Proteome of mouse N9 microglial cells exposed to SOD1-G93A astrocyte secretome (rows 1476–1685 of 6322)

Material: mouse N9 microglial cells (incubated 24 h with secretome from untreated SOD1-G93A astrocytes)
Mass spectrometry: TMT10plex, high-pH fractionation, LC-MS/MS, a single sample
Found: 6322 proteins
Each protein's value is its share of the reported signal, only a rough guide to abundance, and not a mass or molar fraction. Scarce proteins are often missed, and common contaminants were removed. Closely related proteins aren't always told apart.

Calcium/calmodulin-dependent protein kinase I (CAMK1) [0.019%]
Adenosine 5'-monophosphoramidase HINT1 (Hint1) [0.019%]
Lactamase, beta (LACTB) [0.019%]
14-3-3 protein theta (YWHAQ) [0.019%]
SLAM family member 5 (CD84) [0.019%]
Protein-lysine N-trimethyltransferase SMYD5 (Smyd5) [0.019%]
Protein Trip11 (TRIP11) [0.019%]
Hematopoietic lineage cell-specific protein (Hcls1) [0.019%]
Peptidyl-prolyl cis-trans isomerase F, mitochondrial (Ppif) [0.019%]
Phosphoacetylglucosamine mutase (PGM3) [0.019%]
Protein O-glucosyltransferase 1 (Poglut1) [0.019%]
Na(+)/H(+) exchange regulatory cofactor NHE-RF1 (Nherf1) [0.019%]
Cell division control protein 42 homolog (Cdc42) [0.019%]
Ras GTPase-activating-like protein IQGAP2 (Iqgap2) [0.019%]
N-acetylgalactosamine-6-sulfatase (Galns) [0.019%]
Twinfilin-2 (Twf2) [0.019%]
Programmed cell death protein 6 (Pdcd6) [0.019%]
V-type proton ATPase subunit F (Atp6v1f) [0.019%]
Mitochondrial amidoxime reducing component 2 (Mtarc2) [0.019%]
Hydroxymethylglutaryl-CoA synthase, cytoplasmic (Hmgcs1) [0.019%]
Calcium-binding protein 39-like (Cab39l) [0.019%]
Methylcrotonoyl-CoA carboxylase subunit alpha, mitochondrial (Mccc1) [0.019%]
Translocation protein SEC62 (Sec62) [0.019%]
Tyrosine-protein kinase CSK (Csk) [0.019%]
Alkyldihydroxyacetonephosphate synthase, peroxisomal (AGPS) [0.019%]
Ras-related protein Rab-10 (Rab10) [0.019%]
Origin recognition complex subunit 3 (Orc3) [0.019%]
Dynein axonemal assembly factor 10 (Dnaaf10) [0.019%]
Superkiller complex protein 8 (Skic8) [0.019%]
Large ribosomal subunit protein uL11m (Mrpl11) [0.019%]
Microtubule-associated protein 1S (Map1s) [0.019%]
Torsin-3A (Tor3a) [0.019%]
Caprin-1 (Caprin1) [0.019%]
Ubiquitin-associated protein 2-like (Ubap2l) [0.019%]
60S ribosomal protein L36 (RPL36) [0.019%]
CBP-interacting protein 3 (EXOSC8) [0.019%]
Phosphoinositide 3-kinase regulatory subunit 4 (Pik3r4) [0.019%]
Transmembrane 9 superfamily member 2 (Tm9sf2) [0.019%]
Tubulin--tyrosine ligase-like protein 12 (Ttll12) [0.019%]
Acyl-CoA-binding protein (Dbi) [0.019%]
Cytochrome P450 20A1 (Cyp20a1) [0.018%]
Mini-chromosome maintenance complex-binding protein (Mcmbp) [0.018%]
RAB32, member RAS oncogene family (RAB32) [0.018%]
Nuclear pore complex protein Nup54 (Nup54) [0.018%]
NPC intracellular cholesterol transporter 2 (Npc2) [0.018%]
Transmembrane emp24 domain-containing protein 5 (TMED5) [0.018%]
Fanconi anemia group I protein homolog (Fanci) [0.018%]
Pyrroline-5-carboxylate reductase (PYCR2) [0.018%]
Actin-related protein 2/3 complex subunit 3 (ARPC3) [0.018%]
Peptidyl-prolyl cis-trans isomerase (FKBP3) [0.018%]
Exportin-4 (XPO4) [0.018%]
GDP-fucose protein O-fucosyltransferase 2 (POFUT2) [0.018%]
WD repeat-containing protein 74 (Wdr74) [0.018%]
Serine/threonine-protein phosphatase 2A activator (Ptpa) [0.018%]
Lysosomal alpha-glucosidase (Gaa) [0.018%]
Dysferlin (DYSF) [0.018%]
E3 ubiquitin-protein ligase UHRF1 (Uhrf1) [0.018%]
CAAX prenyl protease 1 homolog (ZMPSTE24) [0.018%]
CLIP-associating protein 1 (CLASP1) [0.018%]
5'-nucleotidase domain-containing protein 3 (Nt5dc3) [0.018%]
Transmembrane protein 41B (Tmem41b) [0.018%]
Peroxiredoxin-5, mitochondrial (Prdx5) [0.018%]
Dolichyl-diphosphooligosaccharide--protein glycosyltransferase subunit STT3B (STT3B) [0.018%]
RNA-binding protein with serine-rich domain 1 (Rnps1) [0.018%]
UBX domain containing 2, isoform CRA_a (UBXN4) [0.018%]
Copine-1 (Cpne1) [0.018%]
Ubiquitin-conjugating enzyme E2 Z (Ube2z) [0.018%]
MMS19 nucleotide excision repair protein homolog (Mms19) [0.018%]
Proteasome subunit alpha type (PSMA5) [0.018%]
SH3 and PX domain-containing protein 2B (Sh3pxd2b) [0.018%]
Peroxiredoxin 6 (PRDX6) [0.018%]
Nuclear pore complex protein Nup214 (Nup214) [0.018%]
Stomatin-like protein 2, mitochondrial (Stoml2) [0.018%]
m7GpppX diphosphatase (Dcps) [0.018%]
ATP-dependent RNA helicase DDX19A (Ddx19a) [0.018%]
V-type proton ATPase subunit a (ATP6V0A1) [0.018%]
Tuftelin-interacting protein 11 (TFIP11) [0.018%]
Protein SON (SON) [0.018%]
Cytochrome c oxidase subunit 6C (Cox6c) [0.018%]
MYG1 exonuclease (Myg1) [0.018%]
Kinesin-like protein KIF2A (Kif2a) [0.018%]
NIF3-like protein 1 (Nif3l1) [0.018%]
UDP-glucose 6-dehydrogenase (Ugdh) [0.018%]
Large subunit GTPase 1 homolog (Lsg1) [0.018%]
Brain acid soluble protein 1 (Basp1) [0.018%]
Solute carrier family 53 member 1 (Xpr1) [0.018%]
Translin-associated protein X (Tsnax) [0.018%]
Apoptosis regulator BAX (Bax) [0.018%]
Transcription factor p65 (Rela) [0.018%]
pre-mRNA 3' end processing protein WDR33 (Wdr33) [0.018%]
Tyrosine-protein kinase (JAK1) [0.018%]
DNA polymerase alpha subunit B (Pola2) [0.018%]
Small ribosomal subunit protein uS5m (Mrps5) [0.018%]
Striated muscle-specific serine/threonine-protein kinase (SPEG) [0.018%]
Protein Nfxl1 (NFXL1) [0.018%]
Protein odr-4 homolog (Odr4) [0.018%]
Protein Sec24d (SEC24D) [0.018%]
DENN domain-containing protein 4C (Dennd4c) [0.018%]
Nucleoporin NUP188 (Nup188) [0.018%]
Integrin-linked kinase-associated serine/threonine phosphatase 2C (Ilkap) [0.018%]
Pre-mRNA-processing factor 17 (Cdc40) [0.018%]
Glutaredoxin-3 (Glrx3) [0.018%]
HAUS augmin-like complex subunit 3 (Haus3) [0.018%]
Coiled-coil domain-containing protein 22 (Ccdc22) [0.018%]
Eukaryotic translation initiation factor 3 subunit M (Eif3m) [0.018%]
Carnitine O-palmitoyltransferase 1, liver isoform (Cpt1a) [0.018%]
Parafibromin (Cdc73) [0.018%]
Cap-specific mRNA (nucleoside-2'-O-)-methyltransferase 1 (Cmtr1) [0.018%]
Endoplasmic reticulum-Golgi intermediate compartment protein 3 (Ergic3) [0.018%]
Serine/threonine-protein kinase TBK1 (TBK1) [0.018%]
Signal peptidase complex catalytic subunit SEC11 (SEC11A) [0.018%]
EH domain-containing protein 1 (EHD1) [0.018%]
Beta-catenin-like protein 1 (Ctnnbl1) [0.018%]
Protein Sec24b (SEC24B) [0.018%]
GDH/6PGL endoplasmic bifunctional protein (H6PD) [0.018%]
Crooked neck-like protein 1 (Crnkl1) [0.018%]
Transducin beta-like protein 2 (Tbl2) [0.018%]
HEAT repeat-containing protein 5B (Heatr5b) [0.018%]
Probable arginine--tRNA ligase, mitochondrial (Rars2) [0.018%]
RUN and FYVE domain-containing protein 1 (Rufy1) [0.018%]
A-kinase anchor protein 9 (Akap9) [0.018%]
Proteasome activator complex subunit 1 (PSME1) [0.018%]
HBS1-like protein (Hbs1l) [0.018%]
Probable ATP-dependent RNA helicase DDX10 (Ddx10) [0.018%]
Fibronectin type III domain-containing protein 3B (FNDC3B) [0.018%]
Sec1 family domain-containing protein 1 (Scfd1) [0.017%]
Type II inositol 1,4,5-trisphosphate 5-phosphatase (Inpp5b) [0.017%]
U1 small nuclear ribonucleoprotein A (Snrpa) [0.017%]
Motile sperm domain-containing protein 2 (MOSPD2) [0.017%]
DNA primase small subunit (Prim1) [0.017%]
Large ribosomal subunit protein bL19m (Mrpl19) [0.017%]
GMP reductase 2 (Gmpr2) [0.017%]
Aldehyde dehydrogenase (ALDH3A2) [0.017%]
Vacuolar protein sorting-associated protein 51 homolog (Vps51) [0.017%]
S-adenosylhomocysteine hydrolase-like protein 1 (Ahcyl1) [0.017%]
Dihydroxyacetone phosphate acyltransferase (Gnpat) [0.017%]
Mannosyl-oligosaccharide 1,2-alpha-mannosidase IA (Man1a1) [0.017%]
Regulatory-associated protein of mTOR (RPTOR) [0.017%]
Centrosomal protein of 170 kDa (CEP170) [0.017%]
Alcohol dehydrogenase (AKR1A1) [0.017%]
Probable E3 ubiquitin-protein ligase HERC4 (Herc4) [0.017%]
ELAV-like protein 1 (Elavl1) [0.017%]
Eukaryotic translation initiation factor 4E (EIF4E) [0.017%]
Ribosomal biogenesis protein LAS1L (Las1l) [0.017%]
Vacuolar protein sorting-associated protein 26B (Vps26b) [0.017%]
Guanine nucleotide-binding protein-like 1 (Gnl1) [0.017%]
Splicing factor 1 (SF1) [0.017%]
Lipid droplet-associated hydrolase (Ldah) [0.017%]
Reticulocalbin-2 (Rcn2) [0.017%]
Beta-mannosidase (MANBA) [0.017%]
Heterogeneous nuclear ribonucleoprotein D-like (HNRNPDL) [0.017%]
Rho-related GTP-binding protein RhoG (Rhog) [0.017%]
Phosphatidylethanolamine-binding protein 1 (Pebp1) [0.017%]
Diacylglycerol kinase (DGKZ) [0.017%]
V-type proton ATPase subunit D (Atp6v1d) [0.017%]
Leucine-rich repeat serine/threonine-protein kinase 1 (Lrrk1) [0.017%]
Histone-binding protein RBBP7 (Rbbp7) [0.017%]
C-terminal-binding protein 1 (CTBP1) [0.017%]
Sialic acid binding Ig-like lectin 1, sialoadhesin, isoform CRA_b (SIGLEC1) [0.017%]
Chloride channel CLIC-like 1, isoform CRA_a (CLCC1) [0.017%]
Replication factor C (Activator 1) 2 (RFC2) [0.017%]
Thymocyte nuclear protein 1 (Thyn1) [0.017%]
Nck-associated protein 1 (NCKAP1) [0.017%]
Symplekin (Sympk) [0.017%]
Ribosome biogenesis protein BRX1 homolog (Brix1) [0.017%]
Zinc finger RNA-binding protein (Zfr) [0.017%]
Chloride intracellular channel protein (CLIC4) [0.017%]
ADP-ribosylation factor GTPase-activating protein 2 (Arfgap2) [0.017%]
Sorcin (Sri) [0.017%]
RNA-binding protein Ro60 (RO60) [0.017%]
Serine/threonine-protein kinase Nek9 (Nek9) [0.017%]
Ribosome quality control complex subunit NEMF (Nemf) [0.017%]
Hypoxanthine-guanine phosphoribosyltransferase (Hprt1) [0.017%]
Ataxin 3 (ATXN3) [0.017%]
Mitogen-activated protein kinase 1 (Mapk1) [0.017%]
H/ACA ribonucleoprotein complex subunit 1 (GAR1) [0.017%]
Heme binding protein 1 (HEBP1) [0.017%]
SUN domain-containing protein 1 (Sun1) [0.017%]
Cleavage and polyadenylation specificity factor subunit 2 (Cpsf2) [0.017%]
Proteasome activator complex subunit 4 (Psme4) [0.017%]
Collagen alpha-1(XII) chain (COL12A1) [0.017%]
Developmentally-regulated GTP-binding protein 1 (Drg1) [0.017%]
Acp1 protein (ACP1) [0.017%]
Bifunctional 3'-phosphoadenosine 5'-phosphosulfate synthase 1 (Papss1) [0.017%]
NEDD8-activating enzyme E1 catalytic subunit (UBA3) [0.017%]
AP-2 complex subunit alpha-2 (Ap2a2) [0.017%]
55 kDa erythrocyte membrane protein (Mpp1) [0.017%]
Testis-expressed protein 10 (Tex10) [0.017%]
Ras GTPase-activating protein-binding protein 2 (G3bp2) [0.017%]
Ras GTPase-activating protein-binding protein 1 (G3bp1) [0.017%]
CYFIP-related Rac1 interactor B (Cyrib) [0.017%]
Nucleolar protein 14 (Nop14) [0.017%]
Signal sequence receptor, delta, isoform CRA_b (SSR4) [0.017%]
Arylsulfatase B (ARSB) [0.017%]
PAT complex subunit CCDC47 (Ccdc47) [0.017%]
Mitochondrial carrier homolog 2 (Mtch2) [0.017%]
Protein diaphanous homolog 2 (DIAPH2) [0.017%]
Alanine--tRNA ligase, mitochondrial (Aars2) [0.017%]
Protein BUD31 homolog (Bud31) [0.017%]
DNA-directed RNA polymerases I and III subunit RPAC1 (Polr1c) [0.017%]
Nucleolar pre-ribosomal-associated protein 1 (URB1) [0.017%]
DEAD (Asp-Glu-Ala-Asp) box polypeptide 56 (DDX56) [0.017%]
Mesencephalic astrocyte-derived neurotrophic factor (Manf) [0.017%]
Cytochrome c oxidase subunit 5B, mitochondrial (Cox5b) [0.017%]
Tapasin (TAPBP) [0.017%]
DNA topoisomerase 2-binding protein 1 (Topbp1) [0.017%]
Anaphase-promoting complex subunit 2 (Anapc2) [0.017%]
Toll-like receptor 7 (Tlr7) [0.017%]
Leucine-rich repeat-containing protein 59 (Lrrc59) [0.017%]
Metaxin-1 (MTX1) [0.017%]